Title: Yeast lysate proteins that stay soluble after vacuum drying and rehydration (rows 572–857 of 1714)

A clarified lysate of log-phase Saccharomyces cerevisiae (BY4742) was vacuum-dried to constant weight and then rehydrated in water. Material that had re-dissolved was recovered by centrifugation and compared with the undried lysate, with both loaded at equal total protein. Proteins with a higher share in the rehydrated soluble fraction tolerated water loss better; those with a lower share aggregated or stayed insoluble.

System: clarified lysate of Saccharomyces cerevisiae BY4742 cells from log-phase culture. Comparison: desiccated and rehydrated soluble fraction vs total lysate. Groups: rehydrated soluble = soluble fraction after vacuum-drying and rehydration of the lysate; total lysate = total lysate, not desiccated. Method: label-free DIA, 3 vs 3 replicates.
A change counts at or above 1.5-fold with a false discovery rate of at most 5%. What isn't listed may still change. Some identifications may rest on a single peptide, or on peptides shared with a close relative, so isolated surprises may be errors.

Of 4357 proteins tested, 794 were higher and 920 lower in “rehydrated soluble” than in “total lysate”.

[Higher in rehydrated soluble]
Adenine deaminase (AAH1): 2x, q=1e-06; LAS seventeen-binding protein 1 (LSB1): 2x, q=2e-06; Enolase 2 (ENO2): 2x, q=4e-07; Phosphopantetheine adenylyltransferase (CAB4): 2x, q=5e-06; Acid phosphatase PHO11 (PHO11/PHO12): 2x, q=1e-06; Succinate dehydrogenase assembly factor 3, mitochondrial (SDH7): 2x, q=5e-05; V-type proton ATPase subunit G (VMA10): 2x, q=7e-07; Asparagine synthetase domain-containing protein YML096W (YML096W): 2x, q=7e-06; Uncharacterized protein YBR053C (YBR053C): 2x, q=7e-06; Thioredoxin reductase 1 (TRR1): 2x, q=7e-07; Uroporphyrinogen decarboxylase (HEM12): 2x, q=1e-06.
S-phase entry cyclin-5 (CLB5): 2x, q=0.0005; Serine/threonine-protein phosphatase 2A activator 2 (RRD2): 2x, q=6e-05; Isocitrate lyase (ICL1): 2x, q=0.02; Isocitrate dehydrogenase [NADP], mitochondrial (IDP1): 2x, q=7e-07; Diadenosine 5',5'''-P1,P4-tetraphosphate phosphorylase 2 (APA2): 2x, q=1e-05; Uncharacterized membrane protein YML131W (YML131W): 2x, q=3e-05; Membrane-anchored lipid-binding protein LAM5 (LAM5): 2x, q=0.002; 2-deoxyglucose-6-phosphate phosphatase 2 (DOG2): 1.9x, q=9e-07; Serine--tRNA ligase, cytoplasmic (SES1): 1.9x, q=6e-07; Succinate--CoA ligase [ADP-forming] subunit beta, mitochondrial (LSC2): 1.9x, q=5e-06; Oligoribonuclease, mitochondrial (REX2): 1.9x, q=5e-06.
Hydroxyacylglutathione hydrolase, mitochondrial (GLO4): 1.9x, q=7e-06; Imidazole glycerol phosphate synthase hisHF (HIS7): 1.9x, q=3e-06; Topoisomerase I damage affected protein 2 (TDA2): 1.9x, q=1e-05; EKC/KEOPS complex subunit GON7 (GON7): 1.9x, q=1e-05; Probable pseudouridine-5'-phosphatase YKL033W-A (YKL033W-A): 1.9x, q=8e-07; Omega-amidase NIT3 (NIT3): 1.9x, q=1e-06; Epsin-2 (ENT2): 1.9x, q=6e-06; Malate synthase 1 (MLS1): 1.9x, q=0.01; CCR4-associated factor 16 (CAF16): 1.9x, q=8e-06; Vacuolar protein sorting-associated protein 9 (VPS9): 1.9x, q=4e-05; Transcription initiation factor IIA large subunit (TOA1): 1.9x, q=8e-05.
Pyruvate decarboxylase isozyme 2 (PDC5): 1.9x, q=9e-07; Quinidine resistance protein 3 (QDR3): 1.9x, q=0.0002; Heat shock protein SSA4 (SSA4): 1.9x, q=9e-07; Phosphoribosylaminoimidazole carboxylase (ADE2): 1.9x, q=6e-07; Aldehyde reductase YPR1 (YPR1): 1.9x, q=9e-07; Glycerol-1-phosphate phosphohydrolase 1 (GPP1): 1.9x, q=1e-06; Hsp90 co-chaperone Cdc37 (CDC37): 1.9x, q=2e-06; Uncharacterized protein YLR460C (YLR460C): 1.9x, q=2e-05; Phosphoribosylaminoimidazole-succinocarboxamide synthase (ADE1): 1.9x, q=3e-06; Uncharacterized isomerase YHI9 (YHI9): 1.9x, q=5e-06; Probable family 17 glucosidase SCW11 (SCW11): 1.9x, q=0.0008.
Myosin light chain 1 (MLC1): 1.9x, q=3e-06; Mitochondrial import inner membrane translocase subunit TIM8 (TIM8): 1.9x, q=7e-06; Guanylate kinase (GUK1): 1.9x, q=2e-06; Succinate dehydrogenase assembly factor 4, mitochondrial (SDH8): 1.9x, q=1e-05; Import motor subunit, mitochondrial (SSC1): 1.9x, q=9e-07; S-adenosylmethionine synthase 2 (SAM2): 1.9x, q=2e-05; Cu(2+) suppressing and bleomycin sensitive protein 1 (CUB1): 1.9x, q=7e-07; Peroxiredoxin AHP1 (AHP1): 1.9x, q=5e-07; Protein arginine N-methyltransferase 1 (HMT1): 1.9x, q=2e-06; Delta-aminolevulinic acid dehydratase (HEM2): 1.9x, q=3e-06; D-serine dehydratase (DSD1): 1.9x, q=1e-05.
Prefoldin subunit 3 (PAC10): 1.9x, q=5e-06; Peroxiredoxin TSA1 (TSA1): 1.9x, q=2e-06; Cytidine deaminase (CDD1): 1.9x, q=9e-05; Heat shock protein 104 (HSP104): 1.9x, q=1e-06; Bifunctional purine biosynthetic protein ADE5,7 (ADE57): 1.9x, q=5e-07; Vacuolar protein sorting-associated protein VTA1 (VTA1): 1.9x, q=0.0002; Chromosome segregation in meiosis protein 2 (CSM2): 1.9x, q=0.04; Deoxyhypusine synthase (DYS1): 1.9x, q=1e-06; Phosphoribosylglycinamide formyltransferase (ADE8): 1.9x, q=2e-06; Cystathionine gamma-lyase (CYS3): 1.9x, q=5e-07; Enolase 1 (ENO1): 1.9x, q=2e-06.
Acetyl-CoA acetyltransferase (ERG10): 1.9x, q=7e-07; Sedoheptulose 1,7-bisphosphatase (SHB17): 1.9x, q=4e-06; Nicotinate-nucleotide pyrophosphorylase [carboxylating] (BNA6): 1.9x, q=4e-06; 5-oxoprolinase (OXP1): 1.9x, q=1e-06; Uridylate kinase (URA6): 1.9x, q=2e-06; Proteasome subunit beta type-4 (PRE1): 1.9x, q=2e-06; Uncharacterized protein MRP8 (MRP8): 1.9x, q=2e-06; Ran-specific GTPase-activating protein 1 (YRB1): 1.9x, q=5e-06; Heat shock protein SSA2 (SSA2): 1.9x, q=9e-07; Uncharacterized protein YJR142W (YJR142W): 1.9x, q=2e-06; ATP-dependent kinase YFH7 (YFH7): 1.9x, q=3e-05.
Probable gluconokinase (YDR248C): 1.9x, q=6e-05; Cell division control protein 48 (CDC48): 1.9x, q=2e-06; Heat shock protein homolog SSE2 (SSE2): 1.9x, q=2e-06; Phosphoglycerate mutase 3 (GPM3): 1.9x, q=6e-06; Alcohol dehydrogenase 2 (ADH2): 1.9x, q=6e-05; Adenine phosphoribosyltransferase 2 (APT2): 1.9x, q=0.002; Nicotinamidase (PNC1): 1.9x, q=4e-05; Protein SFI1 (SFI1): 1.9x, q=0.007; Argininosuccinate synthase (ARG1): 1.9x, q=1e-06; Calcium-channel protein CCH1 (CCH1): 1.9x, q=0.01; Triosephosphate isomerase (TPI1): 1.9x, q=4e-06.
Epsin-1 (ENT1): 1.9x, q=2e-06; Probable electron transfer flavoprotein subunit beta (CIR1): 1.9x, q=3e-06; Uncharacterized protein YHR202W (YHR202W): 1.9x, q=1e-05; Uncharacterized oxidoreductase YJR096W (YJR096W): 1.9x, q=1e-05; Glutathione-specific gamma-glutamylcyclotransferase (GCG1): 1.9x, q=5e-06; GTP cyclohydrolase-2 (RIB1): 1.9x, q=2e-05; Glutathione-independent glyoxalase HSP31 (HSP31): 1.9x, q=4e-06; SERF-like protein YDL085C-A (YDL085C-A): 1.9x, q=1e-05; NGG1-interacting factor 3 (NIF3): 1.8x, q=6e-07; Polyol phosphate phosphatase PYP1 (PYP1): 1.8x, q=9e-06; Putative carboxymethylenebutenolidase (YDL086W): 1.8x, q=4e-05.
2-isopropylmalate synthase 2, mitochondrial (LEU9): 1.8x, q=6e-07; Aminopeptidase Y (APE3): 1.8x, q=7e-07; Nuclear import protein MOG1 (MOG1): 1.8x, q=2e-05; Flavohemoprotein (YHB1): 1.8x, q=7e-07; Trans-aconitate 3-methyltransferase (TMT1): 1.8x, q=2e-05; Bis(5'-adenosyl)-triphosphatase (HNT2): 1.8x, q=4e-05; ATP-dependent RNA helicase eIF4A (TIF1): 1.8x, q=1e-05; Cys-Gly metallodipeptidase DUG1 (DUG1): 1.8x, q=1e-06; D-amino-acid N-acetyltransferase HPA3 (HPA3): 1.8x, q=1e-05; Cytochrome b-c1 complex subunit 2, mitochondrial (QCR2): 1.8x, q=2e-06; GTP-binding nuclear protein GSP1/CNR1 (GSP1): 1.8x, q=3e-06.
Probable glutamine amidotransferase DUG3 (DUG3): 1.8x, q=0.0001; Zinc finger chaperone ZPR1 (ZPR1): 1.8x, q=7e-07; Family of serine hydrolases 1 (FSH1): 1.8x, q=6e-06; Histidine biosynthesis trifunctional protein (HIS4): 1.8x, q=9e-07; Geranylgeranyl pyrophosphate synthase BTS1 (BTS1): 1.8x, q=0.0002; Putative glucokinase-2 (EMI2): 1.8x, q=2e-06; Glucan 1,3-beta-glucosidase I/II (EXG1): 1.8x, q=3e-06; EKC/KEOPS complex subunit PCC1 (PCC1): 1.8x, q=2e-06; Ubiquitin-like modifier HUB1 (HUB1): 1.8x, q=6e-05; GMP synthase [glutamine-hydrolyzing] (GUA1): 1.8x, q=1e-06; Protein GLC8 (GLC8): 1.8x, q=2e-06.
Cytochrome c peroxidase, mitochondrial (CCP1): 1.8x, q=4e-06; Mitogen-activated protein kinase HOG1 (HOG1): 1.8x, q=1e-06; Protein arginine N-methyltransferase SFM1 (SFM1): 1.8x, q=2e-05; UBX domain-containing protein 5 (UBX5): 1.8x, q=0.0003; Superoxide dismutase 1 copper chaperone (CCS1): 1.8x, q=8e-06; Heat shock protein SSA3 (SSA3): 1.8x, q=0.0002; Uncharacterized oxidoreductase YIR035C (YIR035C): 1.8x, q=1e-05; Probable transcriptional regulatory protein HAH1 (YGR021W): 1.8x, q=1e-05; Protein ATP12, mitochondrial (ATP12): 1.8x, q=9e-05; Cx9C motif-containing protein 4, mitochondrial (CMC4): 1.8x, q=0.01; Signal transduction protein MDG1 (MDG1): 1.8x, q=2e-06.
Heat shock protein 78, mitochondrial (HSP78): 1.8x, q=2e-06; Glyoxylate reductase 1 (GOR1): 1.8x, q=3e-06; Mitochondrial intermembrane space cysteine motif-containing protein MIX14 (MIX14): 1.8x, q=2e-05; Aldehyde dehydrogenase [NAD(P)+] 1 (ALD2): 1.8x, q=9e-06; RNA polymerase II subunit B1 CTD phosphatase RTR2 (RTR2): 1.8x, q=0.008; Malate dehydrogenase, cytoplasmic (MDH2): 1.8x, q=2e-06; Putative elongation factor 1 gamma homolog (YGR201C): 1.8x, q=0.0003; Dihydrofolate reductase (DFR1): 1.8x, q=1e-05; CCA tRNA nucleotidyltransferase, mitochondrial (CCA1): 1.8x, q=3e-06; Rho GDP-dissociation inhibitor (RDI1): 1.8x, q=1e-05; Ubiquitin thioesterase OTU1 (OTU1): 1.8x, q=2e-05.

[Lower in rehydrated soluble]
Probable transporter AQR1 (AQR1): 2.6x, q=0.0003; Mannan polymerase I complex VAN1 subunit (VAN1): 2.6x, q=6e-05; Protein ERP3 (ERP3): 2.6x, q=0.0009; Dihydrosphingosine 1-phosphate phosphatase LCB3 (LCB3): 2.6x, q=9e-05; Protein SNQ2 (SNQ2): 2.6x, q=1e-06; 3-keto-steroid reductase ERG27 (ERG27): 2.6x, q=0.0001; Protein GMH1 (GMH1): 2.6x, q=0.0002; Nucleolar protein NET1 (NET1): 2.6x, q=9e-07; Pore membrane protein of 33 kDa (POM33): 2.6x, q=0.0002; Protein SQS1 (SQS1): 2.6x, q=7e-06; Alpha-1,3/1,6-mannosyltransferase ALG2 (ALG2): 2.6x, q=0.0008; Transposon Ty1-H Gag-Pol polyprotein (TY1B-H): 2.6x, q=2e-06; Cytochrome b-c1 complex subunit Rieske, mitochondrial (RIP1): 2.6x, q=9e-05; FK506-binding protein 4 (FPR4): 2.6x, q=4e-06; Uncharacterized protein YLR149C (YLR149C): 2.6x, q=0.005; Alpha-1,2 mannosyltransferase KTR1 (KTR1): 2.6x, q=3e-07; Nucleoporin NUP170 (NUP170): 2.6x, q=0.0001; High-affinity glutamine permease (GNP1): 2.6x, q=1e-05; Protein CWH43 (CWH43): 2.6x, q=0.004; Dehydrodolichyl diphosphate synthase complex subunit NUS1 (NUS1): 2.6x, q=8e-05; ATP-dependent helicase NAM7 (NAM7): 2.6x, q=2e-06; Mannan polymerase II complex ANP1 subunit (ANP1): 2.6x, q=2e-05; Uncharacterized protein YML119W (YML119W): 2.5x, q=0.0002; AP-3 complex subunit mu (APM3): 2.5x, q=6e-06; Alpha-1,2-mannosyltransferase MNN5 (MNN5): 2.5x, q=6e-06; Peptidyl-prolyl cis-trans isomerase (FPR3): 2.5x, q=2e-06.
SIT4-associating protein SAP4 (SAP4): 2.5x, q=0.001; Lysophospholipid acyltransferase (ALE1): 2.5x, q=3e-05; Aspartate aminotransferase, mitochondrial (AAT1): 2.5x, q=6e-06; Protein transport protein TIP20 (TIP20): 2.5x, q=0.002; Transposon Ty1-ER1 Gag-Pol polyprotein (TY1B-ER1): 2.5x, q=2e-07; Protein ERP4 (ERP4): 2.5x, q=0.0006; MICOS complex subunit MIC60 (MIC60): 2.5x, q=0.02; Processing of GAS1 and ALP protein 2 (PGA2): 2.5x, q=0.0009; Protein SEY1 (SEY1): 2.5x, q=6e-06; Peroxisomal membrane protein PEX14 (PEX14): 2.5x, q=0.0007; ER-retained PMA1-suppressing protein 1 (EPS1): 2.5x, q=4e-06; Oxysterol-binding protein homolog 3 (OSH3): 2.5x, q=2e-05; Calcium-transporting ATPase 1 (PMR1): 2.5x, q=3e-06; DNA-directed RNA polymerase I subunit RPA49 (RPA49): 2.5x, q=5e-06; GDP-Man:Man(3)GlcNAc(2)-PP-Dol alpha-1,2-mannosyltransferase (ALG11): 2.5x, q=0.0001; Alpha-1,3-mannosyltransferase MNN1 (MNN1): 2.5x, q=4e-06; Endoplasmic reticulum vesicle protein 25 (ERV25): 2.5x, q=8e-06; Low-affinity glucose transporter HXT3 (HXT3): 2.5x, q=0.0007; Golgi apparatus membrane protein TVP38 (TVP38): 2.5x, q=0.001; Choline/ethanolaminephosphotransferase 1 (EPT1): 2.5x, q=0.01; Serine/threonine-protein kinase TOR2 (TOR2): 2.5x, q=7e-05; Protein OS-9 homolog (YOS9): 2.5x, q=9e-05; DOCK-like protein 1 (DCK1): 2.5x, q=0.01; Putative glycosyltransferase HOC1 (HOC1): 2.5x, q=5e-06; Phosphatidylinositol 4,5-bisphosphate 5-phosphatase INP54 (INP54): 2.5x, q=0.002; Transcriptional activator protein UGA3 (UGA3): 2.5x, q=0.005.
Guanosine-diphosphatase (GDA1): 2.5x, q=2e-06; Nucleus-vacuole junction protein 2 (NVJ2): 2.5x, q=4e-05; Transposon Ty1-ML1 Gag polyprotein (TY1A-ML1): 2.5x, q=0.02; FAD-linked sulfhydryl oxidase ERV2 (ERV2): 2.4x, q=0.0001; Low affinity vacuolar monovalent cation/H(+) antiporter (VNX1): 2.4x, q=6e-05; Protein ERP1 (ERP1): 2.4x, q=5e-07; Very-long-chain enoyl-CoA reductase (TSC13): 2.4x, q=0.003; Protein EFR3 (EFR3): 2.4x, q=3e-06; Lipid-anchored protein YDL012C (YDL012C): 2.4x, q=0.005; tRNA threonylcarbamoyladenosine dehydratase 2 (TCD2): 2.4x, q=0.02; Stress response protein NST1 (NST1): 2.4x, q=1e-05; Initiation-specific alpha-1,6-mannosyltransferase (OCH1): 2.4x, q=1e-05; Inositolphosphotransferase 1 (IPT1): 2.4x, q=0.002; mRNA-binding protein PUF3 (PUF3): 2.4x, q=1e-06; Protein ERP5 (ERP5): 2.4x, q=0.005; Serine/threonine-protein kinase Haspin homolog ALK1 (ALK1): 2.4x, q=7e-05; Protein YRO2 (YRO2): 2.4x, q=0.0003; U1 SNP1-associating protein 1 (USA1): 2.4x, q=0.009; Cargo-transport protein YPP1 (YPP1): 2.4x, q=6e-06; Phospholipid-transporting ATPase DNF2 (DNF2): 2.4x, q=1e-05; Glutamyl-tRNA(Gln) amidotransferase subunit A, mitochondrial (HER2): 2.4x, q=0.008; Y' element ATP-dependent helicase protein 1 copy 1 (YRF1-1/YRF1-5/YRF1-8): 2.4x, q=0.0009; Protein ECM19 (ECM19): 2.4x, q=0.004; Probable circularly permuted 1,3-beta-glucanase YJL171C (TOH1): 2.4x, q=0.0001; ELMO family protein LMO1 (LMO1): 2.4x, q=0.0003; Protein MRH1 (MRH1): 2.4x, q=4e-06.
Telomere length regulator protein RIF1 (RIF1): 2.4x, q=0.001; Transposon Ty1-BR Gag-Pol polyprotein (TY1B-BR): 2.4x, q=0.002; Protein transport protein YIF1 (YIF1): 2.4x, q=0.0004; DNA repair protein KRE29 (KRE29): 2.4x, q=0.001; Zinc finger protein RME1 (RME1): 2.4x, q=0.003; Mannosyltransferase KTR6 (KTR6): 2.4x, q=0.0004; Transcription factor PDR1 (PDR1): 2.4x, q=0.002; Manganese transporter SMF2 (SMF2): 2.4x, q=0.0002; Cell morphogenesis protein PAG1 (TAO3): 2.4x, q=2e-05; Endoplasmic reticulum junction formation protein lunapark (LNP1): 2.4x, q=0.001; Nucleoporin NUP120 (NUP120): 2.4x, q=4e-05; Ceramide synthase LAC1 (LAC1): 2.3x, q=0.0004; Endoplasmic oxidoreductin-1 (ERO1): 2.3x, q=2e-05; Protein SVP26 (SVP26): 2.3x, q=2e-05; D-arabinono-1,4-lactone oxidase (ALO1): 2.3x, q=7e-06; Kinesin-like protein KIP2 (KIP2): 2.3x, q=0.0007; Protein BCK2 (BCK2): 2.3x, q=0.0006; Trans-acting factor D (RAF1): 2.3x, q=1e-05; Probable mannosyltransferase KTR3 (KTR3): 2.3x, q=0.0001; Dolichol-phosphate mannosyltransferase (DPM1): 2.3x, q=2e-06; ATP synthase subunit d, mitochondrial (ATP7): 2.3x, q=0.0003; Probable ERAD-associated E3 ubiquitin-protein ligase ASI1 (ASI3): 2.3x, q=0.007; Nucleoporin NIC96 (NIC96): 2.3x, q=3e-06; Serine/threonine-protein kinase VPS15 (VPS15): 2.3x, q=0.0003; 60S ribosome subunit biogenesis protein NOP8 (NOP8): 2.3x, q=9e-06; GTP-binding protein YPT10 (YPT10): 2.3x, q=2e-05.
AP-3 complex subunit delta (APL5): 2.3x, q=4e-06; Nuclear migration protein NUM1 (NUM1): 2.3x, q=6e-07; KH domain-containing protein YLL032C (YLL032C): 2.3x, q=4e-05; Mitochondrial import inner membrane translocase subunit TIM50 (TIM50): 2.3x, q=0.001; Endosomal protein P24B (EMP24): 2.3x, q=0.001; [PIN+] prion protein RNQ1 (RNQ1): 2.3x, q=1e-06; Nitrogen permease regulator 2 (NPR2): 2.3x, q=0.0003; Guanine nucleotide-binding protein subunit beta (STE4): 2.3x, q=5e-05; Probable serine/threonine-protein kinase HSL1 (HSL1): 2.3x, q=0.001; ER-derived vesicles protein ERV29 (ERV29): 2.3x, q=0.0001; Low-affinity Fe(2+) transport protein (FET4): 2.3x, q=0.002; Probable mannosyltransferase KTR7 (KTR7): 2.3x, q=0.0006; Phospholipid-transporting ATPase NEO1 (NEO1): 2.3x, q=2e-05; Heat shock protein 42 (HSP42): 2.3x, q=7e-06; Acetolactate synthase catalytic subunit, mitochondrial (ILV2): 2.3x, q=8e-07; NET1-associated nuclear protein 1 (NAN1): 2.3x, q=5e-07; Serine/threonine-protein kinase PKH3 (PKH3): 2.3x, q=9e-05; Protein transport protein SFT1 (SFT1): 2.2x, q=2e-05; Peptide transporter PTR2 (PTR2): 2.2x, q=0.0001; Chitin synthase export chaperone (CHS7): 2.2x, q=6e-06; 1,3-beta-glucan synthase component FKS1 (FKS1): 2.2x, q=3e-07; Nucleoporin POM152 (POM152): 2.2x, q=0.006; RNA-binding protein NAB6 (NAB6): 2.2x, q=7e-05; Monopolin complex subunit CSM1 (CSM1): 2.2x, q=8e-05; DnaJ homolog 1, mitochondrial (MDJ1): 2.2x, q=0.0003; ER-derived vesicles protein ERV41 (ERV41): 2.2x, q=1e-05.
ER-derived vesicles protein ERV14 (ERV14): 2.2x, q=0.02; Uncharacterized protein ANR2 (ANR2): 2.2x, q=0.001; Transposon Ty3-I Gag-Pol polyprotein (TY3B-I/TY3B-G): 2.2x, q=0.03; Phospholipid-transporting ATPase accessory subunit LEM3 (LEM3): 2.2x, q=5e-06; Uncharacterized membrane protein YLR326W (YLR326W): 2.2x, q=0.02; Protein ZDS2 (ZDS2): 2.2x, q=0.0002; Nucleoporin SEH1 (SEH1): 2.2x, q=2e-06; AP-3 complex subunit beta (APL6): 2.2x, q=4e-06; Synaptobrevin homolog 1 (SNC1): 2.2x, q=0.002; Protein SLG1 (SLG1): 2.2x, q=0.006; Peptidyl-prolyl cis-trans isomerase CYP8 (CPR8): 2.2x, q=0.0001; Target of rapamycin complex 1 subunit KOG1 (KOG1): 2.2x, q=0.0004; Protein MON2 (MON2): 2.2x, q=1e-05.